## PAN2-PAN3 deadenylation complex subunit PAN3 (PAN3) in Homo sapiens

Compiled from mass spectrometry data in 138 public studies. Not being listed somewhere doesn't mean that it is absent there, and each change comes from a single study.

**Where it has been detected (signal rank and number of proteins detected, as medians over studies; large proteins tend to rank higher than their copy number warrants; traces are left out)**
  MM6 cells	no. 680 of 5900 (1 study)
  Mono-Mac-6 cells	no. 830 of 6000 (1 study)
  SEM cells	no. 1500 of 8100 (1 study)
  RS4;11 cells	no. 1600 of 5800 (1 study)
  AMO-1 cells	no. 1700 of 5300 (1 study)
  OVCAR-8 cells	no. 2000 of 6000 (1 study)
  NALM-6 cells	no. 2600 of 8100 (1 study)
  D283 Med cells	no. 3100 of 9600 (1 study)
  ML-2 cells	no. 2500 of 5800 (1 study)
  HEK293T cells (Homo sapiens with Severe acute respiratory syndrome coronavirus 2)	no. 2500 of 5200 (1 study)
  THP-1 macrophages	no. 2700 of 6300 (2 studies, 2000 to 3400)
  iPSC-derived dopaminergic neurons	no. 3400 of 8800 (1 study)
  H4 neuroglioma cells	no. 2300 of 3500 (1 study)
  SK-MEL-239 cells	no. 2600 of 4700 (1 study)
  monocyte-derived mature dendritic cells	no. 2500 of 3900 (1 study)
  THP-1 macrophages (Homo sapiens with Vaccinia virus)	no. 3400 of 7200 (1 study)
  PL-21 cells	no. 3000 of 5700 (1 study)
  TEX cells	no. 3300 of 6800 (1 study)
  mature monocyte-derived dendritic cells (Homo sapiens with human herpesvirus 1)	no. 2500 of 3800 (1 study)
  blood neutrophils	no. 2900 of 5000 (1 study)
  mature monocyte-derived dendritic cells	no. 2600 of 3800 (1 study)
  PLB-985 cells	no. 3300 of 5900 (1 study)
  OCI-AML3 cells	no. 3400 of 6000 (1 study)
  EOL-1 cells	no. 3400 of 5900 (1 study)
  ME-1 cells	no. 3400 of 5800 (1 study)
  peripheral blood mononuclear cells	no. 3500 of 5900 (2 studies, 2900 to 4100)
  CD34+ hematopoietic stem/progenitor cells	no. 3800 of 7000 (1 study)
  RKO cells	no. 3800 of 7000 (1 study)
  HL-60 cells	no. 3500 of 5700 (1 study)
  K562 cells	no. 4100 of 7700 (2 studies, 3800 to 4400)
  K029A cells	no. 3700 of 6300 (1 study)
  HT-1080 cells	no. 4400 of 8900 (1 study)
  SW480 cells	no. 4300 of 8500 (3 studies, 3600 to 5000)
  OCI-AML2 cells	no. 3600 of 6100 (1 study)
  MV4-11 cells	no. 3900 of 6700 (5 studies, 2800 to 5700)
  HT-29 cells	no. 4600 of 9100 (3 studies, 4000 to 5800)
  A375 cells	no. 4600 of 9000 (1 study)
  THP-1 cells	no. 3800 of 6100 (3 studies, 3500 to 4200)
  HEL92.1.7 cells	no. 3700 of 5800 (1 study)
  MelJuSo cells	no. 4000 of 6700 (1 study)
  SW1463 cells	no. 4600 of 8600 (1 study)
  NB4 cells	no. 3800 of 6000 (1 study)
  lymphoma cell lines	no. 4700 of 9100 (1 study)
  trophectoderm-like cells	no. 4600 of 8600 (1 study)
  AML cells	no. 3900 of 6200 (2 studies, 3300 to 4500)
  urothelial cells (Homo sapiens with BK polyomavirus)	no. 4300 of 7500 (1 study)
  embryoid bodies	no. 4300 of 7200 (1 study)
  MOLM-13 cells	no. 4400 of 7600 (2 studies, 2900 to 5900)
  patient-derived tumoroids	no. 4100 of 6600 (1 study)
  urothelial cells	no. 4400 of 7500 (1 study)
  22Rv1 cells	no. 4000 of 6200 (2 studies, 3200 to 4900)
  SET-2 cells	no. 3900 of 5900 (1 study)
  HFFF-TERT fibroblasts (Homo sapiens with human cytomegalovirus)	no. 4400 of 7300 (1 study)
  induced pluripotent stem cells	no. 4600 of 7800 (7 studies, 830 to 5800)
  OCI-AML5 cells	no. 4000 of 5900 (1 study)
  embryonic stem cells	no. 5000 of 9200 (2 studies, 4800 to 5100)
  RC-K8 cells	no. 4600 of 7800 (1 study)
  Jurkat cells	no. 4600 of 7600 (4 studies, 3100 to 5800)
  NCI-H660 cells	no. 5100 of 9500 (1 study)
  LM2 cells	no. 4500 of 7400 (1 study)
  prostate cancer organoids	no. 4500 of 7100 (1 study)
  PSN1 cells	no. 5000 of 8900 (1 study)
  mobilized peripheral blood CD34+ cells	no. 4900 of 8300 (1 study)
  TIG-3 cells	no. 4400 of 6700 (1 study)
  MDA-MB-231 cells	no. 5300 of 9300 (4 studies, 4300 to 6400)
  Ramos cells	no. 4400 of 6600 (1 study)
  HEK293T cells	no. 5000 of 8100 (7 studies, 2300 to 6600)
  NB1 cells	no. 4500 of 6700 (1 study)
  MEL202 R625G-DEG cells	no. 4900 of 7900 (1 study)
  skin tumor	no. 4500 of 6500 (1 study)
  T-ALL cells	no. 4800 of 7500 (1 study)
  LS1034 cells	no. 4900 of 7900 (1 study)
  A2780 cells	no. 4800 of 7300 (1 study)
  PC-3 cells	no. 5300 of 9000 (1 study)
  KM12SM cells	no. 4600 of 6700 (1 study)
  HEK293 cells	no. 5100 of 8200 (10 studies, middle half 4200 to 5500)
  Merkel cell carcinoma xenograft tumor (Homo sapiens with Mus musculus)	no. 5800 of 11000 (1 study)
  leukemic stem/progenitor cells	no. 5000 of 7800 (1 study)
  foreskin fibroblasts	no. 4800 of 7200 (1 study)
  HCT116 cells	no. 5300 of 8700 (5 studies, 4700 to 6500)
  iPSC-derived cardiomyocytes	no. 5200 of 8600 (2 studies, 4000 to 6500)
  SUM159PT cells	no. 4800 of 7200 (1 study)
  KM12C cells	no. 4700 of 6800 (1 study)
  renal proximal tubular epithelial cells	no. 5000 of 7500 (1 study)
  MEG-01 cells	no. 4900 of 7400 (1 study)
  WM239A cells	no. 4800 of 7100 (1 study)
  NCI-H1568 cells	no. 4900 of 7200 (1 study)
  kidney tubular epithelial cells	no. 5500 of 9200 (1 study)
  MDA-MB-468 cells	no. 6000 of 11000 (1 study)
  SNU-C5 cells	no. 5200 of 8000 (1 study)
  A549 cells	no. 5300 of 8200 (3 studies, 4500 to 5300)
  SNU-C5 cells (Homo sapiens with Escherichia coli)	no. 5500 of 9100 (1 study)
  MCF-7 cells	no. 5200 of 8000 (3 studies, 4600 to 5500)
  MFM223 and MDA-MB-231 cells	no. 4800 of 6900 (1 study)
  renal proximal tubular epithelial cells (Homo sapiens with BK polyomavirus)	no. 5100 of 7500 (1 study)
  HFFF-TERT fibroblasts (Homo sapiens with Human betaherpesvirus 5)	no. 5200 of 7800 (1 study)
  OCI-Ly1 cells	no. 5300 of 7900 (1 study)
  H441 cells	no. 5200 of 7600 (1 study)
  HepG2 cells	no. 5400 of 8200 (1 study)
  head and neck squamous cell carcinoma tumor	no. 5700 of 9200 (1 study)
  LS180 cells	no. 6300 of 11000 (1 study)
  BT-20 cells	no. 5500 of 8100 (1 study)
  Flp-In 293 cells	no. 5300 of 7700 (1 study)
  Flp-In T-REx 293 cells	no. 5700 of 8300 (1 study)
  HAP1 cells	no. 5900 of 9000 (2 studies, 5900 to 6000)
  prostate cancer cells	no. 6200 of 9600 (1 study)
  LNCaP cells	no. 5900 of 8800 (1 study)
  HaCaT cells	no. 5800 of 8400 (1 study)
  SH-SY5Y cells	no. 6300 of 9400 (3 studies, 5400 to 6600)
  SK-MEL-28 cells	no. 6800 of 11000 (1 study)
  Huh7 cells	no. 6900 of 11000 (1 study)
  1321N1 cells	no. 7100 of 11000 (1 study)

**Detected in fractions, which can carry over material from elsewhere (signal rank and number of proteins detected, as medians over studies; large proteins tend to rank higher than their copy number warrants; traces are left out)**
  SEM cells, cell surface	no. 200 of 2400 (1 study)

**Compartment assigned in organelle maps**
  centrosome	HEK293 cells
  stress granule	HEK293 cells
  nucleus	SGBS preadipocytes
  ribosome	CFBE41o- cells

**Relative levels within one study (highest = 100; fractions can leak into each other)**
  haematopoietic and lymphoid cancer cell lines 100, large intestine cancer cell lines 68, stomach cancer cell lines 63, kidney cancer cell lines 55, down to central nervous system cancer cell lines 33
  SEM cells cell surface 100, BEL-1 cells cell surface 6, KOPN-8 cells cell surface 4, TOM-1 cells cell surface 3, down to EBV B lymphoblastoid cells cell surface 1
  MM6 cells 100, Mono-Mac-6 cells 85, RS4;11 cells 32, ML-2 cells 16, down to U-937 cells 2
  SEM cells 100, NALL-1 cells 57, SUP-B15 cells 55, LC4-1 cells 53, down to A3 cells 24

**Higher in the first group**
  iPSC 201B7 vs parental dermal fibroblasts [human induced pluripotent stem cells 201B7 vs human dermal fibroblasts HDF1388 in culture]: 2.2× (n=3)
  large cell neuroendocrine carcinoma vs adenocarcinoma [early-stage non-small cell lung cancer tumours]: 1.3× (n=10)
  Semliki Forest virus infection vs mock [human THP-1 cells]: 1.8× (n=4)

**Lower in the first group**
  EBV infection (7 days) vs uninfected [primary B cells isolated from human peripheral blood and cultured]: 1.3× (n=3)
  EBV infection (14 days) vs uninfected [primary B cells isolated from human peripheral blood and cultured]: 1.4× (n=3)
  EBV infection (28 days) vs uninfected [primary B cells isolated from human peripheral blood and cultured]: 1.4× (n=3)
  cortical organoids (IDMA medium) vs undifferentiated iPSCs [10-week cortical organoids differentiated from human induced pluripotent stem cells vs human induced pluripotent stem cells (UCLiOO017-A-1 line)]: quantified only in iPSC (n=3)
  chronic heat stress 39 °C for 4 days vs 37 °C, Hsp90β knockout [human HEK293T cells]: 1.7× (n=3)
  MG132 vs DMSO in cysteine-free medium [human HEK293T cells]: 2.2× (n=4)
  day 2 vs day 0 of neuronal differentiation [H9 human embryonic stem cells differentiating into induced neurons by NGN2 induction]: 1.4× (n=2)
  day 3 of neuronal differentiation vs undifferentiated iPSCs [human KOLF2.1J iPSCs differentiated into neurons in culture]: 1.9× (n=5)
  day 7 of neuronal differentiation vs undifferentiated iPSCs [human KOLF2.1J iPSCs differentiated into neurons in culture]: 2.3× (n=5)
  day 10 of neuronal differentiation vs undifferentiated iPSCs [human KOLF2.1J iPSCs differentiated into neurons in culture]: 1.5× (n=5)
  day 14 of neuronal differentiation vs undifferentiated iPSCs [human KOLF2.1J iPSCs differentiated into neurons in culture]: 1.6× (n=5); this study has 2 more such comparisons
  day 7 of differentiation vs day 0 iPSCs [human Ff-I01 iPSCs differentiated into hepatocyte-like cells in 2D culture]: 1.4× (n=3)
  day 9 of differentiation vs day 0 iPSCs [human Ff-I01 iPSCs differentiated into hepatocyte-like cells in 2D culture]: 1.5× (n=3)
  day 11 of differentiation vs day 0 iPSCs [human Ff-I01 iPSCs differentiated into hepatocyte-like cells in 2D culture]: 1.5× (n=3)
  day 13 of differentiation vs day 0 iPSCs [human Ff-I01 iPSCs differentiated into hepatocyte-like cells in 2D culture]: 1.7× (n=3); this study has 2 more such comparisons
  imatinib-resistant ImR vs parental K562, both drug-free [human K562 chronic myeloid leukemia cells and their imatinib-resistant derivative ImR]: 1.6× (n=4)
  long-term estrogen deprivation vs parental regular medium [human MCF7 breast cancer cells]: 1.6× (n=3)
  5 uM brequinar (24 h) vs DMSO [human PaTu-8902 pancreatic cancer cells]: 1.3× (n=3)
  500 nM brequinar (7 days) vs DMSO [human PaTu-8902 pancreatic cancer cells]: 1.6× (n=3)
  5 uM brequinar (7 days) vs DMSO [human PaTu-8902 pancreatic cancer cells]: 1.6× (n=3)
  5 uM brequinar (24 h) vs DMSO [human PaTu-8988T pancreatic cancer cells]: 1.5× (n=3)
  day 8 vs day 0 of neuronal induction, 2D culture [human ReNcell neural stem cells differentiated into neurons]: 1.5× (n=2)
  day 18 vs day 0 of neuronal induction, 2D culture [human ReNcell neural stem cells differentiated into neurons]: 1.6× (n=2)

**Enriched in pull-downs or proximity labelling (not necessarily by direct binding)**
  wild-type TTP-APEX2 pull-down vs GFP-APEX2 pull-down [streptavidin pull-downs of APEX2-labelled proteins from human HEK293 cells expressing APEX2-fused constructs]: 2× (n=3)
  HA-miniTurboID-DPP9 S730A pull-down vs cells without bait, both with thapsigargin [streptavidin pull-downs of biotinylated proteins from human HEK293 DPP9 knockout Flp-In T-REx cells]: quantified only in mTB-DPP9 S730A bait (n=2)
  BioID-Myc-EYA4 pull-down vs BioID-Myc alone [streptavidin pull-downs of biotinylated proteins from human HEK293T cells expressing BioID-Myc constructs]: 3.4× (n=4)
  anti-AAK1 IP from wild-type vs AAK1 knockout cells [anti-AAK1 immunoprecipitates from human hTERT RPE1 cells]: quantified only in wild-type IP (n=4)
  UltraID-MALT1 wild type vs UltraID-P2A-MALT1 control [streptavidin pull-downs of biotin-labelled proteins from MALT1-knockout Jurkat cells reconstituted with UltraID constructs]: quantified only in UltraID-MALT1 wt (n=3)

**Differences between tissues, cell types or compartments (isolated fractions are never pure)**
  nucleus vs cytosol, resting cells [Homo sapiens CD4+ T cells]: 2.6× lower (n=3)
  membrane/organelle fraction vs cytosol, resting cells [Homo sapiens CD4+ T cells]: 1.9× lower (n=3)
  foreskin fibroblasts vs HS980 embryonic stem cells [Homo sapiens]: 1.5× lower (n=3)

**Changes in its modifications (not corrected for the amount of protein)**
  S191 phosphorylation (Q58A45): 10% serum (10 min) vs untreated [human MIA PaCa-2 cells]: 2.7× higher (n=4)
  S354 phosphorylation (Q58A45): 10% serum (10 min) vs untreated [human HaCaT cells]: 2.7× lower (n=4)
  S354 phosphorylation (Q58A45): Salmonella infection (30 min) vs uninfected [human HCT116 cells]: 1.7× lower (n=3)
  S354 phosphorylation (Q58A45): Salmonella infection for 2 h vs 30 min [human HCT116 cells]: 1.8× higher (n=3)
  S354 phosphorylation (Q58A45): 10% serum (10 min) vs untreated [human MIA PaCa-2 cells]: 97× lower (n=4)
  S354 phosphorylation (Q58A45): cisplatin for 24 h vs untreated, V5-CT45 cells [human OVCAR5 ovarian cancer cells]: 2.8× higher (n=4)
  S354 phosphorylation (Q58A45): DYRK1B-SFB overexpression (doxycycline, 36 h) vs DYRK1B control line [human RPE1 epithelial cells]: 1.3× lower (n=2)
  T350 phosphorylation (Q58A45): cisplatin for 24 h vs untreated, V5 control cells [human OVCAR5 ovarian cancer cells]: 2.3× higher (n=4)
  T350 phosphorylation (Q58A45): cisplatin for 24 h vs untreated, V5-CT45 cells [human OVCAR5 ovarian cancer cells]: 2.8× higher (n=4)
  Y369 phosphorylation (Q58A45): 10% serum (10 min) vs untreated [human DLD-1 cells]: 3× lower (n=4)